**short-chain 2-methylacyl-CoA dehydrogenase (NCU06543), Neurospora crassa**

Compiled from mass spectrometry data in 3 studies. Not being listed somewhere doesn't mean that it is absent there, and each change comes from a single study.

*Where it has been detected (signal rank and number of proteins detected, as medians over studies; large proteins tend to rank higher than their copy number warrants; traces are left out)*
- conidia: #460 of 3600 (1 study)
- mycelium: #1000 of 3600 (1 study)
- cultured cells: #1300 of 3200 (2 studies, 870 to 1600)